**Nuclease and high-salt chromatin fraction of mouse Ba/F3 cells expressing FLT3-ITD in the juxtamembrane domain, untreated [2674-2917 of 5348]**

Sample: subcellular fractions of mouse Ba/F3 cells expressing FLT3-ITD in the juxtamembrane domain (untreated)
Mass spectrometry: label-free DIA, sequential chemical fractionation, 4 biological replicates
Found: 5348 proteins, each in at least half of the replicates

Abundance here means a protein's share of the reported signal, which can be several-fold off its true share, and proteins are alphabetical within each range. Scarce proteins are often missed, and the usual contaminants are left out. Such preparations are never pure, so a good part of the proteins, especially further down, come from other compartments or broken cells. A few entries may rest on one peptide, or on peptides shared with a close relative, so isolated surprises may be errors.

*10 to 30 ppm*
1190007I07Rik
1700021F05Rik
Abhd16a Phosphatidylserine lipase ABHD16A | annotated in: membrane
Acbd3 Golgi resident protein GCP60 | annotated in: Golgi and mitochondrion
Acp6 Lysophosphatidic acid phosphatase type 6 | annotated in: mitochondrion
Actr10 Actin-related protein 10 | annotated in: cytoplasm and cytoskeleton
Actr1a Alpha-centractin | annotated in: cytoplasm and cytoskeleton
Anapc5 Anaphase-promoting complex subunit 5 | annotated in: nucleus and cytoplasm
Anp32e Acidic leucine-rich nuclear phosphoprotein 32 family member E | annotated in: cytoplasm and nucleus
Ap1s1 AP-1 complex subunit sigma-1A | annotated in: Golgi and cytoplasmic vesicle membrane
Arfgap3 ADP-ribosylation factor GTPase-activating protein 3 | annotated in: cytoplasm and Golgi
Arhgap10 Rho GTPase-activating protein 10 | annotated in: cytoplasm and perinuclear region
Arhgap26 Rho GTPase-activating protein 26 | annotated in: cell junction and focal adhesion
Arhgdib Rho GDP-dissociation inhibitor 2 | annotated in: cytoplasm and cytosol
Arid3a AT-rich interactive domain-containing protein 3A | annotated in: nucleus and cytoplasm
Asf1b Histone chaperone ASF1B | annotated in: nucleus and cytoplasm
Atp6ap2 Renin receptor | annotated in: endoplasmic reticulum and lysosome
Atp6v1a V-type proton ATPase catalytic subunit A | annotated in: cytoplasm and cytosol
Babam2 BRISC and BRCA1-A complex member 2 | annotated in: cytoplasm and nucleus
Bag5 BAG family molecular chaperone regulator 5
Bap1 Ubiquitin carboxyl-terminal hydrolase BAP1 | annotated in: cytoplasm and nucleus
Bard1 BRCA1-associated RING domain protein 1 | annotated in: nucleus and cytoplasm
Bcl7a B-cell CLL/lymphoma 7 protein family member A
Blm RecQ-like DNA helicase BLM | annotated in: nucleus
Bphl Serine hydrolase BPHL | annotated in: mitochondrion
Ccdc124 Coiled-coil domain-containing protein 124 | annotated in: cytoplasm and cytoskeleton
Ccdc167 Coiled-coil domain-containing protein 167 | annotated in: membrane
Ccdc22 Coiled-coil domain-containing protein 22 | annotated in: endosome and cytoplasm
Ccdc9 Coiled-coil domain-containing protein 9
Ccnb1 G2/mitotic-specific cyclin-B1 | annotated in: cytoplasm and nucleus
Ccnl1 Cyclin-L1 | annotated in: nucleus and nucleoplasm
Cd2ap CD2-associated protein | annotated in: cytoplasm and cytoskeleton
Cdc23 Cell division cycle protein 23 homolog
Cdk2ap1 Cyclin-dependent kinase 2-associated protein 1 | annotated in: nucleus and chromosome
Cenpo Centromere protein O | annotated in: nucleus and chromosome
Cenpp Centromere protein P | annotated in: nucleus and chromosome
Cenpx Centromere protein X | annotated in: nucleus and chromosome
Cfdp1 Craniofacial development protein 1 | annotated in: chromosome and centromere
Clasp2 CLIP-associating protein 2 | annotated in: cytoplasm and cytoskeleton
Cnot2 CCR4-NOT transcription complex subunit 2 | annotated in: cytoplasm and nucleus
Coasy Bifunctional coenzyme A synthase | annotated in: cytoplasm and mitochondrion
Cops2 COP9 signalosome complex subunit 2 | annotated in: cytoplasm and nucleus
Coq4 Ubiquinone biosynthesis protein COQ4 homolog, mitochondrial | annotated in: mitochondrion
Cotl1 Coactosin-like protein | annotated in: cytoplasm and cytoskeleton
Cpox Oxygen-dependent coproporphyrinogen-III oxidase, mitochondrial | annotated in: mitochondrion
Cript Cysteine-rich PDZ-binding protein | annotated in: cytoplasm and synapse
Csk Tyrosine-protein kinase CSK | annotated in: cytoplasm and cell membrane
Cul4a Cullin-4A
Cul9 Cullin-9 | annotated in: cytoplasm
D11Wsu47e
D8Ertd738e Leydig cell tumor 10 kDa protein homolog
Dcxr L-xylulose reductase | annotated in: membrane and apical cell membrane
Dhrs13 Dehydrogenase/reductase SDR family member 13 | annotated in: secreted
Dnajc13
Dnajc16 DnaJ homolog subfamily C member 16 | annotated in: endoplasmic reticulum
Dnajc21 DnaJ homolog subfamily C member 21 | annotated in: cytoplasm and nucleus
Dsp Desmoplakin | annotated in: cell junction and desmosome
Ehd2 EH domain-containing protein 2 | annotated in: cell membrane and membrane
Elf4 ETS-related transcription factor Elf-4 | annotated in: nucleus and pml body
Ercc4 DNA repair endonuclease XPF | annotated in: nucleus and chromosome
Etv6 Transcription factor ETV6 | annotated in: nucleus
Exog Nuclease EXOG, mitochondrial | annotated in: mitochondrion
F10 Coagulation factor X | annotated in: secreted
Fam3a Protein FAM3A | annotated in: secreted
Fam49b
Fam76a Protein FAM76A
Fxyd5 FXYD domain-containing ion transport regulator 5 | annotated in: cell membrane and basolateral cell membrane
Fyb1 FYN-binding protein 1 | annotated in: cytoplasm and nucleus
Gart Trifunctional purine biosynthetic protein adenosine-3
Gatb Glutamyl-tRNA(Gln) amidotransferase subunit B, mitochondrial | annotated in: mitochondrion
Gatc Glutamyl-tRNA(Gln) amidotransferase subunit C, mitochondrial | annotated in: mitochondrion
Gclm Glutamate--cysteine ligase regulatory subunit
Ggt7 Glutathione hydrolase 7 | annotated in: membrane
Gk Glycerol kinase | annotated in: mitochondrion and nucleus
Gm6133
Gmps GMP synthase [glutamine-hydrolyzing] | annotated in: cytoplasm and cytosol
Golga4 Golgin subfamily A member 4 | annotated in: cytoplasm and Golgi
Gon4l GON-4-like protein | annotated in: nucleus
Gramd4 GRAM domain-containing protein 4 | annotated in: mitochondrion and endoplasmic reticulum
Gtpbp8 GTP-binding protein 8
Gusb Beta-glucuronidase | annotated in: lysosome and endoplasmic reticulum
Hars2 Histidine--tRNA ligase, mitochondrial | annotated in: mitochondrion
Hdac3 Histone deacetylase 3 | annotated in: nucleus and chromosome
Hirip3 HIRA-interacting protein 3 | annotated in: nucleus
Hmg20b SWI/SNF-related matrix-associated actin-dependent regulator of chromatin subfamily E member 1-related | annotated in: nucleus and chromosome
Hmgn2 Non-histone chromosomal protein HMG-17 | annotated in: nucleus and cytoplasm
Hsd17b8 (3R)-3-hydroxyacyl-CoA dehydrogenase | annotated in: mitochondrion
Htatsf1 17S U2 SnRNP complex component HTATSF1 | annotated in: nucleus and chromosome
Ifrd2 Interferon-related developmental regulator 2
Ikbip Inhibitor of nuclear factor kappa-B kinase-interacting protein | annotated in: endoplasmic reticulum
Ikzf5 Zinc finger protein Pegasus | annotated in: nucleus
Isca2 Iron-sulfur cluster assembly 2 homolog, mitochondrial | annotated in: mitochondrion
Itgb3bp Centromere protein R | annotated in: nucleus and chromosome
Jun Transcription factor Jun | annotated in: nucleus
Kat5 Histone acetyltransferase KAT5 | annotated in: nucleus and chromosome
Kcnn4 Intermediate conductance calcium-activated potassium channel protein 4 | annotated in: cell membrane and cell projection
Kif16b Kinesin-like protein KIF16B | annotated in: cytoplasm and cytoskeleton
Kifc5b
Klf13 Krueppel-like factor 13 | annotated in: nucleus
Kpna4 Importin subunit alpha-3 | annotated in: cytoplasm and nucleus
Kpna6 Importin subunit alpha-7 | annotated in: cytoplasm
Lars
Ldb1 LIM domain-binding protein 1 | annotated in: nucleus
Limd2 LIM domain-containing protein 2 | annotated in: cytoplasm and nucleus
Lrrc47 Leucine-rich repeat-containing protein 47
Map1s Microtubule-associated protein 1S | annotated in: nucleus and cytoplasm
Mars
Mbtd1 MBT domain-containing protein 1 | annotated in: nucleus and chromosome
Med4 Mediator of RNA polymerase II transcription subunit 4 | annotated in: nucleus
Mettl16 RNA N(6)-adenosine-methyltransferase METTL16 | annotated in: nucleus and cytoplasm
Mff Mitochondrial fission factor | annotated in: mitochondrion and peroxisome
Micos10 MICOS complex subunit Mic10 | annotated in: mitochondrion
Mllt10 Protein AF-10 | annotated in: nucleus
Mnt Max-binding protein MNT | annotated in: nucleus
Mov10 Putative helicase MOV-10 | annotated in: cytoplasm and p-body
Mpdu1 Mannose-P-dolichol utilization defect 1 protein | annotated in: membrane
Mpg DNA-3-methyladenine glycosylase | annotated in: cytoplasm and mitochondrion
Mphosph8 M-phase phosphoprotein 8 | annotated in: nucleus and chromosome
Mrm3 rRNA methyltransferase 3, mitochondrial | annotated in: mitochondrion
Mrpl33 Large ribosomal subunit protein bL33m | annotated in: mitochondrion
Mrpl54 Large ribosomal subunit protein mL54 | annotated in: mitochondrion
Msl3 MSL complex subunit 3 | annotated in: nucleus
Mtg1 Mitochondrial ribosome-associated GTPase 1 | annotated in: mitochondrion
Myc Myc proto-oncogene protein | annotated in: nucleus and nucleoplasm
Nap1l4 Nucleosome assembly protein 1-like 4 | annotated in: nucleus and cytoplasm
Naxd ATP-dependent (S)-NAD(P)H-hydrate dehydratase | annotated in: mitochondrion
Ncstn Nicastrin | annotated in: membrane and cytoplasmic vesicle membrane
Ndufaf2 NADH dehydrogenase [ubiquinone] 1 alpha subcomplex assembly factor 2 | annotated in: mitochondrion
Nedd4 E3 ubiquitin-protein ligase NEDD4 | annotated in: cytoplasm and nucleus
Nfu1 NFU1 iron-sulfur cluster scaffold homolog, mitochondrial | annotated in: mitochondrion and cytoplasm
Nfxl1
Nnt NAD(P) transhydrogenase, mitochondrial | annotated in: mitochondrion
Nptn Neuroplastin | annotated in: cell membrane and postsynaptic density
Nsrp1 Nuclear speckle splicing regulatory protein 1 | annotated in: nucleus
Nudc Nuclear migration protein nudC | annotated in: cytoplasm and cytoskeleton
Nudt18 8-oxo-dGDP phosphatase NUDT18
Numb Protein numb homolog | annotated in: cell membrane and endosome membrane
Olfr293
Ostf1 Osteoclast-stimulating factor 1 | annotated in: cytoplasm
Pacs1 Phosphofurin acidic cluster sorting protein 1 | annotated in: Golgi
Pcgf6 Polycomb group RING finger protein 6 | annotated in: nucleus
Pdp2 [Pyruvate dehydrogenase [acetyl-transferring]]-phosphatase 2, mitochondrial | annotated in: mitochondrion
Pex3 Peroxisomal biogenesis factor 3 | annotated in: peroxisome
Pgd 6-phosphogluconate dehydrogenase, decarboxylating | annotated in: cytoplasm
Pgs1 CDP-diacylglycerol--glycerol-3-phosphate 3-phosphatidyltransferase, mitochondrial | annotated in: mitochondrion
Phc1 Polyhomeotic-like protein 1 | annotated in: nucleus
Phf20 PHD finger protein 20 | annotated in: nucleus
Phgdh D-3-phosphoglycerate dehydrogenase
Pign GPI ethanolamine phosphate transferase 1 | annotated in: endoplasmic reticulum
Pigu GPI-anchor transamidase component PIGU | annotated in: endoplasmic reticulum
Pik3cg Phosphatidylinositol 4,5-bisphosphate 3-kinase catalytic subunit gamma isoform | annotated in: cytoplasm and cell membrane
Pip4k2a Phosphatidylinositol 5-phosphate 4-kinase type-2 alpha | annotated in: cell membrane and nucleus
Pmf1 Polyamine-modulated factor 1 | annotated in: nucleus and chromosome
Pole2 DNA polymerase epsilon subunit 2 | annotated in: nucleus
Polr3b DNA-directed RNA polymerase III subunit RPC2 | annotated in: nucleus and cytoplasm
Pop5 Ribonuclease P/MRP protein subunit POP5 | annotated in: nucleus and nucleolus
Ppox Protoporphyrinogen oxidase | annotated in: mitochondrion
Psat1 Phosphoserine aminotransferase
Psma7 Proteasome subunit alpha type-7 | annotated in: cytoplasm and nucleus
Psmb6 Proteasome subunit beta type-6 | annotated in: cytoplasm and nucleus
Psmc4 26S proteasome regulatory subunit 6B | annotated in: cytoplasm and nucleus
Psmd12 26S proteasome non-ATPase regulatory subunit 12
Psmd2 26S proteasome non-ATPase regulatory subunit 2
Pstpip2 Proline-serine-threonine phosphatase-interacting protein 2 | annotated in: cytoplasm and membrane
Pxmp4 Peroxisomal membrane protein 4 | annotated in: peroxisome
Qpctl Glutaminyl-peptide cyclotransferase-like protein | annotated in: Golgi
Qsox2 Sulfhydryl oxidase 2 | annotated in: membrane
Rab5b Ras-related protein Rab-5B | annotated in: cell membrane and early endosome membrane
Rala Ras-related protein Ral-A | annotated in: cell membrane and cleavage furrow
Ranbp1 Ran-specific GTPase-activating protein
Rap1b Ras-related protein Rap-1b | annotated in: cell membrane and cytoplasm
Rbm45 RNA-binding protein 45 | annotated in: cytoplasm and nucleus
Rbx1 E3 ubiquitin-protein ligase RBX1 | annotated in: cytoplasm and nucleus
Rce1 CAAX prenyl protease 2 | annotated in: endoplasmic reticulum
Rcn2 Reticulocalbin-2 | annotated in: endoplasmic reticulum
Reep4 Receptor expression-enhancing protein 4 | annotated in: endoplasmic reticulum
Rnf213 E3 ubiquitin-protein ligase RNF213 | annotated in: cytoplasm and cytosol
Rnf6 E3 ubiquitin-protein ligase RNF6 | annotated in: nucleus and cytoplasm
Rngtt mRNA-capping enzyme | annotated in: nucleus
Rpusd3 Mitochondrial mRNA pseudouridine synthase Rpusd3 | annotated in: mitochondrion
Rtfdc1
Rtn4ip1 NAD(P)H oxidoreductase RTN4IP1, mitochondrial | annotated in: mitochondrion
Sec23a Protein transport protein Sec23A | annotated in: cytoplasmic vesicle and copii-coated vesicle membrane
Sep-01
Sft2d3 Vesicle transport protein SFT2C | annotated in: membrane
Sirt6 NAD-dependent protein deacylase sirtuin-6 | annotated in: nucleus and chromosome
Slc1a5 Neutral amino acid transporter B(0) | annotated in: cell membrane and melanosome
Slc30a5 Proton-coupled zinc antiporter SLC30A5 | annotated in: Golgi and cytoplasmic vesicle
Slc35a4 Probable UDP-sugar transporter protein SLC35A4 | annotated in: Golgi
Slc7a11 Cystine/glutamate transporter | annotated in: cell membrane and cell projection
Spast Spastin | annotated in: membrane and endoplasmic reticulum
St8sia4 CMP-N-acetylneuraminate-poly-alpha-2,8-sialyltransferase | annotated in: Golgi and secreted
Stim2 Stromal interaction molecule 2 | annotated in: endoplasmic reticulum
Stx7 Syntaxin-7 | annotated in: early endosome membrane
Stx8 Syntaxin-8 | annotated in: membrane
Suv39h2 Histone-lysine N-methyltransferase SUV39H2 | annotated in: nucleus and chromosome
Syne1 Nesprin-1 | annotated in: nucleus and cytoplasm
Synj2bp Synaptojanin-2-binding protein | annotated in: mitochondrion and cytoplasm
Syvn1 E3 ubiquitin-protein ligase synoviolin | annotated in: endoplasmic reticulum
Taco1 Translational activator of cytochrome c oxidase 1 | annotated in: mitochondrion
Tada1 Transcriptional adapter 1 | annotated in: nucleus
Tada2b
Taf11 Transcription initiation factor TFIID subunit 11 | annotated in: nucleus
Taf5l TAF5-like RNA polymerase II p300/CBP-associated factor-associated factor 65 kDa subunit 5L | annotated in: nucleus
Tax1bp1 Tax1-binding protein 1 homolog | annotated in: cytoplasm and mitochondrion
Tdp1 Tyrosyl-DNA phosphodiesterase 1 | annotated in: nucleus and cytoplasm
Tent2 Poly(A) RNA polymerase GLD2 | annotated in: cytoplasm and nucleus
Tfap4
Tigd2 Tigger transposable element-derived protein 2 | annotated in: nucleus
Timm8b Mitochondrial import inner membrane translocase subunit Tim8 B | annotated in: mitochondrion
Tmtc3 Protein O-mannosyl-transferase TMTC3 | annotated in: membrane and endoplasmic reticulum
Tnpo1 Transportin-1 | annotated in: cytoplasm and nucleus
Tnpo2 Transportin-2 | annotated in: cytoplasm and nucleus
Tpm1 Tropomyosin alpha-1 chain | annotated in: cytoplasm and cytoskeleton
Trerf1 Transcriptional-regulating factor 1 | annotated in: nucleus
Tsn Translin | annotated in: cytoplasm and nucleus
Tssc4 U5 small nuclear ribonucleoprotein TSSC4 | annotated in: nucleus and cytoplasm
Ttc13
Ttf2 Transcription termination factor 2 | annotated in: cytoplasm and nucleus
Tubb4b Tubulin beta-4B chain | annotated in: cytoplasm and cytoskeleton
Tubgcp2 Gamma-tubulin complex component 2 | annotated in: cytoplasm and cytoskeleton
Tusc3 Dolichyl-diphosphooligosaccharide--protein glycosyltransferase subunit TUSC3 | annotated in: endoplasmic reticulum
Ube2s Ubiquitin-conjugating enzyme E2 S
Ufc1 Ubiquitin-fold modifier-conjugating enzyme 1
Usp16 Ubiquitin carboxyl-terminal hydrolase 16 | annotated in: nucleus and cytoplasm
Usp4 Ubiquitin carboxyl-terminal hydrolase 4 | annotated in: cytoplasm and nucleus
Usp42 Ubiquitin carboxyl-terminal hydrolase 42
Vamp8 Vesicle-associated membrane protein 8 | annotated in: lysosome and late endosome membrane
Vkorc1l1 Vitamin K epoxide reductase complex subunit 1-like protein 1 | annotated in: endoplasmic reticulum
Vps26b Vacuolar protein sorting-associated protein 26B | annotated in: cytoplasm and membrane
Wbp4 WW domain-binding protein 4 | annotated in: nucleus
Wdfy4 WD repeat- and FYVE domain-containing protein 4 | annotated in: early endosome and endoplasmic reticulum
Ythdf1 YTH domain-containing family protein 1 | annotated in: cytoplasm and p-body
Ythdf3 YTH domain-containing family protein 3 | annotated in: cytoplasm and cytosol
Zbtb21
Zbtb7b Zinc finger and BTB domain-containing protein 7B | annotated in: nucleus
Zcrb1 Zinc finger CCHC-type and RNA-binding motif-containing protein 1 | annotated in: nucleus and nucleoplasm
Zfp644
Zfp646 Zinc finger protein 646
Zfp655
Zfp809 Zinc finger protein 809 | annotated in: nucleus
Zhx1 Zinc fingers and homeoboxes protein 1 | annotated in: nucleus
Znf319 Zinc finger protein 319 | annotated in: nucleus
Zscan26 Zinc finger and SCAN domain-containing protein 26 | annotated in: nucleus